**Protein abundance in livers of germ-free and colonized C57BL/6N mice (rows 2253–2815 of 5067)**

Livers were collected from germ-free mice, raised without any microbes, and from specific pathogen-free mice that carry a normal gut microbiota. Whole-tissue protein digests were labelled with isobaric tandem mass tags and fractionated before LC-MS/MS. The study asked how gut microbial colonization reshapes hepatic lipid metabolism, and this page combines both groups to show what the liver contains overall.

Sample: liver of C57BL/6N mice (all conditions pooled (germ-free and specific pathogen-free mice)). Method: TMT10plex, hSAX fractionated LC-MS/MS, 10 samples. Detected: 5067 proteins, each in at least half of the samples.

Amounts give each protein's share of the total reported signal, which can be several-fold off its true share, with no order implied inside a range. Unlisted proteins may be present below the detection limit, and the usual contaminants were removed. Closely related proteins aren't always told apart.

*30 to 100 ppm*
1600014C10Rik [Q8WUR0]; A1bg [Q19LI2]; Aamdc [Q8R0P4]; Aamp [Q8K2C1]; Aars2 [Q14CH7]; Abcb10 [Q9JI39]; Abcc3 [B2RX12]; Abcf3 [Q8K268]; Abhd16a [Q9Z1Q2]; Acat3 [Q80X81]; Acox3 [Q9EPL9]; Acp1 [Q9D358]; Acp5 [Q05117]; Adprs [Q8CG72]; Adrm1 [Q9JKV1]; Ahctf1 [Q8CJF7]; Akap12 [Q9WTQ5]; Akap13 [E9Q394]; Akap8 [Q9DBR0]; Akr1c20 [Q8VC77]; Akt2 [Q60823]; Alas1 [Q8VC19]; Angptl3 [Q9R182]; Ankrd28 [Q505D1]; Anxa1 [P10107]; Ap3m1 [Q9JKC8]; Apip [Q9WVQ5]; Apoa2 [P09813].
Apoa5 [Q8C7G5]; Apom [Q9Z1R3]; Aprt [P08030]; Arap1 [Q4LDD4]; Arglu1 [Q3UL36]; Arhgef1 [Q61210]; Arl6ip1 [Q9JKW0]; Armc1 [Q9D7A8]; Arpp19 [P56212]; Arrb1 [Q8BWG8]; Arsb [P50429]; Arvcf [P98203]; Aspscr1 [Q8VBT9]; Asrgl1 [Q8C0M9]; Atp2a1 [Q8R429]; Atp5f1e [P56382]; Atp5mf [P56135]; Atp6v1d [P57746]; Atp6v1f [Q9D1K2]; Atpaf2 [Q91YY4]; Atrx [Q61687]; Atxn10 [P28658]; Aup1 [P70295]; Azgp1 [Q64726]; B2m [P01887]; Bag1 [Q60739]; Baiap2l1 [Q9DBJ3]; Bclaf1 [Q8K019].
Bco2 [Q99NF1]; Birc6 [O88738]; Bnip1 [Q6QD59]; Bola2 [Q8BGS2]; Brap [Q99MP8]; Btf3 [Q64152]; Capns1 [O88456]; Carhsp1 [Q9CR86]; Cask [O70589]; Casp7 [P97864]; Casp8 [O89110]; Cav1 [P49817]; Cbx5 [Q61686]; Ccdc22 [Q9JIG7]; Ccdc6 [D3YZP9]; Ccs [Q9WU84]; Cd163 [Q2VLH6]; Cd38 [P56528]; Cdc40 [Q9DC48]; Cds2 [Q99L43]; Ceacam1 [P31809]; Cert1 [Q9EQG9]; Cfdp1 [O88271]; Chac2 [Q9CQG1]; Chchd2 [Q9D1L0]; Chid1 [Q922Q9]; Chmp2a [Q9DB34]; Cideb [O70303].
Clasp2 [Q8BRT1]; Clpb [Q60649]; Clptm1 [Q8VBZ3]; Cnp [P16330]; Coa6 [Q8BGD8]; Cog3 [Q8CI04]; Col3a1 [P08121]; Col5a1 [O88207]; Col6a6 [Q8C6K9]; Colgalt1 [Q8K297]; Commd3 [Q63829]; Cops5 [O35864]; Cops6 [O88545]; Copz1 [P61924]; Coq3 [Q8BMS4]; Coq5 [Q9CXI0]; Cox15 [Q8BJ03]; Cox19 [Q8K0C8]; Cpsf6 [Q6NVF9]; Csk [P41241]; Csnk1a1 [Q8BK63]; Csnk2a2 [O54833]; Csnk2b [P67871]; Cstf2 [Q8BIQ5]; Ctbp1 [O88712]; Ctcf [Q61164]; Ctnnbl1 [Q9CWL8]; Ctsc [P97821].
Ctsf [Q9R013]; Ctsl [P06797]; Cyp2c39 [P56656]; Cyp4b1 [Q64462]; Cyp4f15 [Q8VCA4]; Daam1 [Q8BPM0]; Dad1 [P61804]; Dazap1 [Q9JII5]; Dcaf11 [Q91VU6]; Ddah2 [Q99LD8]; Ddrgk1 [Q80WW9]; Ddx18 [Q8K363]; Dennd4c [A6H8H2]; Dennd5b [A2RSQ0]; Denr [Q9CQJ6]; Derl1 [Q99J56]; Dhodh [O35435]; Dhx30 [Q99PU8]; Dhx36 [Q8VHK9]; Dmd [P11531]; Dnah11 [E9Q7N9]; Dnajc1 [Q61712]; Dpp9 [Q8BVG4]; Dtymk [P97930]; Dysf [Q9ESD7]; Ecsit [Q9QZH6]; Ehd2 [Q8BH64]; Eif2ak2 [Q03963].
Eif2b1 [Q99LC8]; Eif2d [Q61211]; Elac2 [Q80Y81]; Eloa [Q8CB77]; Elp1 [Q7TT37]; Eng [Q63961]; Eno3 [P21550]; Erlin1 [Q91X78]; Ero1a [Q8R180]; Exoc2 [Q9D4H1]; Exoc3 [Q6KAR6]; Exoc5 [Q3TPX4]; Exoc8 [Q6PGF7]; F10 [O88947]; F5 [O88783]; Fads2 [Q9Z0R9]; Faf1 [P54731]; Fam107b [Q3TGF2]; Fam114a1 [Q9D281]; Fam83h [Q148V8]; Fam98b [Q80VD1]; Farp1 [F8VPU2]; Farp2 [Q91VS8]; Fbxo3 [Q9DC63]; Fcn1 [O70165]; Fdx1 [P46656]; Fermt3 [Q8K1B8]; Fetub [Q9QXC1].
Fhip2a [Q8CDM8]; Fhit [O89106]; Fis1 [Q9CQ92]; Fmo2 [Q8K2I3]; Fmo4 [Q8VHG0]; Fn3k [Q9ER35]; Foxred1 [Q3TQB2]; Fth1 [P09528]; Galk2 [Q68FH4]; Gar1 [Q9CY66]; Gas2 [P11862]; Gba1 [P17439]; Gbp9 [Q6PG83]; Gcc1 [Q9D4H2]; Gfm2 [Q8R2Q4]; Gimap4 [Q99JY3]; Glb1 [P23780]; Glrx5 [Q80Y14]; Gls [D3Z7P3]; Gmppa [Q922H4]; Gmpr2 [Q99L27]; Gna13 [P27601]; Gns [Q8BFR4]; Golph3 [Q9CRA5]; Gorasp2 [Q99JX3]; Gpld1 [O70362]; Gprin3 [Q8BWS5]; Gsdmd [Q9D8T2].
Gstm3 [P19639]; Gstm5 [P48774]; Gusb [P12265]; H1-1 [P43275]; Habp4 [Q9JKS5]; Hacd2 [Q9D3B1]; Hbb-y [P02104]; Hcls1 [P49710]; Hdgfl2 [Q3UMU9]; Hectd3 [Q3U487]; Herc4 [Q6PAV2]; Hmgb2 [P30681]; Hnrnpdl [Q9Z130]; Hnrnph2 [P70333]; Hoga1 [Q9DCU9]; Hook1 [Q8BIL5]; Hspb8 [Q9JK92]; Hspbp1 [Q99P31]; Hypk [Q9CR41]; Iba57 [Q8CAK1]; Icam1 [P13597]; Ifih1 [Q8R5F7]; Igbp1 [Q61249]; Igfbp2 [P47877]; Igh [Q58E61]; Igkc [P01837]; Ikbkb [O88351]; Il1rap [Q61730].
Inpp1 [P49442]; Inpp5b [Q8K337]; Itgav [P43406]; Itpa [Q9D892]; Itsn2 [Q9Z0R6]; Ivns1abp [Q920Q8]; Kif1c [O35071]; Klc1 [O88447]; Kng2 [Q6S9I0]; Kpna2 [P52293]; Lancl1 [O89112]; Lancl2 [Q9JJK2]; Larp7 [Q05CL8]; Lias [Q99M04]; Lifr [P42703]; Lnpk [Q7TQ95]; Lpcat3 [Q91V01]; Lsm14a [Q8K2F8]; Lsm2 [O35900]; Lyn [P25911]; Lyplal1 [Q3UFF7]; Lyrm4 [Q8K215]; Lzic [Q8K3C3]; Magohb/Magoh [Q9CQL1]; Man2b2 [O54782]; Man2c1 [Q91W89]; Manba [Q8K2I4]; Map2k2 [Q63932].
Map2k4 [P47809]; Mapk14 [P47811]; Mapk9 [Q9WTU6]; Mapkapk2/Mapkapk3 [P49138]; Mapre3 [Q6PER3]; Mat2b [Q99LB6]; Mavs [Q8VCF0]; Mcat [Q8R3F5]; Mfap1 [Q9CQU1]; Mgll [O35678]; Mocs3 [A2BDX3]; Mon2 [Q80TL7]; Mrpl13 [Q9D1P0]; Mrpl15 [Q9CPR5]; Mrpl19 [Q9D338]; Mrpl2 [Q9D773]; Mrpl20 [Q9CQL4]; Mrpl21 [Q9D1N9]; Mrpl3 [Q99N95]; Mrpl30 [Q9D7N6]; Mrpl41 [Q9CQN7]; Mrpl45 [Q9D0Q7]; Mrpl48 [Q8JZS9]; Mrpl49 [Q9CQ40]; Mrpl53 [Q9D1H8]; Mrps10 [Q80ZK0]; Mrps12 [O35680]; Mrps22 [Q9CXW2].
Mrps23 [Q8VE22]; Mrps9 [Q9D7N3]; Mrrf [Q9D6S7]; Mrtfb [P59759]; Msi2 [Q920Q6]; Msrb2 [Q78J03]; Mtfr1l [Q9CWE0]; Mtres1 [Q9CQF4]; Mtss1 [Q8R1S4]; Mvk [Q9R008]; Myg1 [Q9JK81]; Myh7 [Q91Z83]; Myl11 [P97457]; Myo1e [E9Q634]; Naa10 [Q9QY36]; Naa25 [Q8BWZ3]; Naa35 [Q6PHQ8]; Naa50 [Q6PGB6]; Nadsyn1 [Q711T7]; Nanp [Q9CPT3]; Nap1l4 [Q78ZA7]; Ncbp1 [Q3UYV9]; Nceh1 [Q8BLF1]; Nck1 [Q99M51]; Ncln [Q8VCM8]; Ndufa11 [Q9D8B4]; Ndufa5 [Q9CPP6]; Ndufaf1 [Q9CWX2].
Ndufaf3 [Q9JKL4]; Ndufb6 [Q3UIU2]; Nek9 [Q8K1R7]; Nif3l1 [Q9EQ80]; Nipsnap2 [O55126]; Nlrx1 [Q3TL44]; Nmnat1 [Q9EPA7]; Nmral1 [Q8K2T1]; Nmt2 [O70311]; Nostrin [Q6WKZ7]; Npc1 [O35604]; Npc2 [Q9Z0J0]; Nr3c1 [P06537]; Nucks1 [Q80XU3]; Nudcd1 [Q6PIP5]; Nudcd2 [Q9CQ48]; Nudt21 [Q9CQF3]; Nudt4 [Q8R2U6]; Nudt8 [Q9CR24]; Nup133 [Q8R0G9]; Nup153 [E9Q3G8]; Nup155 [Q99P88]; Nup62 [Q63850]; Nutf2 [P61971]; Ogn [Q62000]; Opa3 [Q505D7]; Optn [Q8K3K8]; Osgep [Q8BWU5].
Otulin [Q3UCV8]; Oxld1 [Q9CR10]; Oxnad1 [Q8VE38]; Oxsm [Q9D404]; Oxsr1 [Q6P9R2]; P03987 (Ig gamma-3 chain C region); Palld [Q9ET54]; Pard3 [Q99NH2]; Parp3 [Q3ULW8]; Parp4 [E9PYK3]; Parvb [Q9ES46]; Pcmt1 [P23506]; Pcmtd1 [P59913]; Pcyox1 [Q9CQF9]; Pdcl3 [Q8BVF2]; Pde2a [Q922S4]; Pelo [Q80X73]; Pex26 [Q8BGI5]; Pgrmc2 [Q80UU9]; Phf5a [P83870]; Pik3c2a [Q61194]; Pik3r1 [P26450]; Pitpnc1 [Q8K4R4]; Plbd2 [Q3TCN2]; Plcb3 [P51432]; Plekha5 [E9Q6H8]; Plpp3 [Q99JY8]; Plvap [Q91VC4].
Pml [Q60953]; Pmvk [Q9D1G2]; Pnkp [Q9JLV6]; Poldip3 [Q8BG81]; Ppil2 [Q9D787]; Ppip5k2 [Q6ZQB6]; Ppme1 [Q8BVQ5]; Ppox [P51175]; Ppp1r10 [Q80W00]; Ppp2r2a [Q6P1F6]; Ppp2r5e [Q61151]; Ppp3ca [P63328]; Ppp4r2 [Q0VGB7]; Ppp4r3a [Q6P2K6]; Ppp6c [Q9CQR6]; Prkra [Q9WTX2]; Prorsd1 [Q9D820]; Prpf31 [Q8CCF0]; Prpf4 [Q9DAW6]; Prpsap2 [Q8R574]; Prrc1 [Q3UPH1]; Prrc2a [Q7TSC1]; Psmb10 [O35955]; Psmd5 [Q8BJY1]; Psme3 [P61290]; Ptbp3 [Q8BHD7]; Ptcd2 [Q8R3K3]; Ptgs1 [P22437].
Ptpn1 [P35821]; Ptprf [A2A8L5]; Ptrh2 [Q8R2Y8]; Pts [Q9R1Z7]; Purb [O35295]; Pyroxd2 [Q3U4I7]; Q3TQI7 (Splicing factor C9orf78 homolog); Q6YIY0 (Gag protein); Q8VE95 (UPF0598 protein C8orf82 homolog); Q91Z58 (Uncharacterized protein C6orf132 homolog); Qki [Q9QYS9]; Rab35 [Q6PHN9]; Rab3gap2 [Q8BMG7]; Rabgap1 [A2AWA9]; Rad23a [P54726]; Rae1 [Q8C570]; Ranbp3 [Q9CT10]; Rap1gds1 [E9Q912]; Rapgef4 [Q9EQZ6]; Rars2 [Q3U186]; Rbbp6 [P97868]; Rbbp9 [O88851]; Rbks [Q8R1Q9]; Rbm10 [Q99KG3]; Rbm22 [Q8BHS3]; Rbm26 [Q6NZN0]; Rbms1 [Q91W59]; Rdh10 [Q8VCH7].
Rdh14 [Q9ERI6]; Reep6 [Q9JM62]; Rela [Q04207]; Rer1 [Q9CQU3]; Rfk [Q8CFV9]; Rheb [Q921J2]; Rnf114 [Q9ET26]; Rnf14 [Q9JI90]; Rpl38 [Q9JJI8]; Rps6ka3 [P18654]; Rras [P10833]; Rras2 [P62071]; Rtn1 [Q8K0T0]; Rwdd1 [Q9CQK7]; Rxra/Rxrb/Rxrg [P28700]; S100a1 [P56565]; S100a9 [P31725]; Sar1a [Q99JZ4]; Scaf1 [Q5U4C3]; Scamp1 [Q8K021]; Scarb1 [Q61009]; Sco1 [Q5SUC9]; Scrib [Q80U72]; Scyl1 [Q9EQC5]; Sdf2 [Q9DCT5]; Sec24b [Q80ZX0]; Sec61b [Q9CQS8]; Sel1l [Q9Z2G6].
Selenop [P70274]; Serpina1b [P22599]; Sf3a2 [Q62203]; Sfn [O70456]; Sirt5 [Q8K2C6]; Skic2 [Q6NZR5]; Slc12a7 [Q9WVL3]; Slc22a30 [Q96LX3]; Slc25a25 [A2ASZ8]; Slc29a1 [Q9JIM1]; Slc2a9 [Q3T9X0]; Slc35a3 [Q8R1T4]; Slc39a7 [Q31125]; Slc3a2 [P10852]; Slc6a13 [P31649]; Slco1a4 [Q9EP96]; Slco2a1 [Q9EPT5]; Slirp [Q9D8T7]; Smap1 [Q91VZ6]; Smap2 [Q7TN29]; Snf8 [Q9CZ28]; Snrnp40 [Q6PE01]; Snrpa1 [P57784]; Snrpb/Snrpn [P27048]; Snrpb2 [Q9CQI7]; Sntb2 [Q61235]; Snw1 [Q9CSN1]; Snx1 [Q9WV80].
Snx12 [O70493]; Snx27 [Q3UHD6]; Snx4 [Q91YJ2]; Snx7 [Q9CY18]; Spart [Q8R1X6]; Spcs3 [Q6ZWQ7]; Srm [Q64674]; Srsf10 [Q9R0U0]; Srsf9 [Q9D0B0]; Ssr3 [Q9DCF9]; Stk24 [Q99KH8]; Stom [P54116]; Stt3b [Q3TDQ1]; Stx4 [P70452]; Sugct [Q7TNE1]; Sult1c2 [Q9D939]; Sypl1 [O09117]; Taco1 [Q8K0Z7]; Tango2 [P54797]; Tap2 [P36371]; Tapt1 [Q4VBD2]; Tbc1d8b [A3KGB4]; Tbcc [Q8VCN9]; Tbl1x/Tbl1xr1 [Q9QXE7]; Tbrg4 [Q91YM4]; Tcf25 [Q8R3L2]; Tcirg1 [Q9JL12]; Tdrd3 [Q91W18].
Tfrc [Q62351]; Tha1 [Q6XPS7]; Tjp3 [Q9QXY1]; Tmed5 [Q9CXE7]; Tmtc3 [Q8BRH0]; Tmx1 [Q8VBT0]; Tmx3 [Q8BXZ1]; Tnc [Q80YX1]; Tns2 [Q8CGB6]; Tram1 [Q91V04]; Trappc3 [O55013]; Trim14 [Q8BVW3]; Trim21 [Q62191]; Triobp [Q99KW3]; Trip12 [G5E870]; Trnt1 [Q8K1J6]; Tsfm [Q9CZR8]; Tsn [Q62348]; Tsnax [Q9QZE7]; Tut7 [Q5BLK4]; Txlng [Q8BHN1]; Txndc12 [Q9CQU0]; U2af1/U2af1l4 [Q9D883]; U2surp [Q6NV83]; Ube2f [Q9CY34]; Ube2g1 [P62254]; Ube2m [P61082]; Ube2z [Q3UE37].
Ube4b [Q9ES00]; Ubqln1 [Q8R317]; Ubxn1 [Q922Y1]; Ufd1 [P70362]; Ufm1 [P61961]; Ufsp2 [Q99K23]; Ugt3a1 [Q3UP75]; Unc45a [Q99KD5]; Upp2 [Q8CGR7]; Usp19 [Q3UJD6]; Usp24 [B1AY13]; Vamp8 [O70404]; Vps13a [Q5H8C4]; Vps25 [Q9CQ80]; Vps35l [Q8BWQ6]; Wasf2 [Q8BH43]; Wasl [Q91YD9]; Wbp11 [Q923D5]; Wbp2 [P97765]; Wdfy1 [E9Q4P1]; Xpot [Q9CRT8]; Xrcc5 [P27641]; Xrcc6 [P23475]; Ykt6 [Q9CQW1]; Zbtb20 [Q8K0L9]; Zc3h11a [Q6NZF1]; Zc3h14 [Q8BJ05]; Zfyve1 [Q810J8].
Znf326 [O88291]; Znf598 [Q80YR4]; Zpr1 [Q62384].